Title: PI 20:0_20:4

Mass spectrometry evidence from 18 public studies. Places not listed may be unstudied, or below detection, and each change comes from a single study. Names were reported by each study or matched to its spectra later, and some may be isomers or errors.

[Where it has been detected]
liver (Mus musculus) | 4 studies
blood plasma (Mus musculus) | 3 studies
left ventricle (Homo sapiens) | 2 studies
skeletal muscle (Danio rerio) | 1 study
tongue (Homo sapiens) | 1 study
blood plasma (Homo sapiens) | 1 study
HT-1080 cells (Homo sapiens) | 1 study
heart (Mus musculus) | 1 study
heart ventricle (Mus musculus) | 1 study
bone marrow-derived macrophages (Mus musculus) | 1 study
spleen (Myotis lucifugus) | 1 study
spleen (Myotis lucifugus with Pseudogymnoascus destructans) | 1 study
white adipose tissue (Myotis lucifugus) | 1 study

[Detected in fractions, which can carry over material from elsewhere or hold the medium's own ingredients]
skeletal muscle, mitochondria (Mus musculus) | 1 study
kidney cortex, mitochondria (Rattus norvegicus) | 1 study

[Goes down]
swim training (4 weeks) vs non-swimming — blood plasma of adult male FVB/N mice — 1.6-fold (n=6)
alkylglycerol diet vs standard chow, in non-transgenic mice — blood plasma of 26-week-old female mice — 2.2-fold (n=11)
alkylglycerol diet vs standard chow, in dilated cardiomyopathy — blood plasma of 26-week-old male mice — 2-fold (n=8)
streptozotocin-induced diabetes (16 weeks) vs non-diabetic vehicle — blood plasma of adult male FVB/NJ mice — 4.8-fold (n=6)
chronic 10% CCl4 vs olive oil control — liver of adult male mice — 6.8-fold (n=6)
acute 1% CCl4 vs olive oil control — liver of adult male mice — 1.7-fold (n=6)
acute 5% CCl4 vs olive oil control — liver of adult male mice — 1.8-fold (n=6)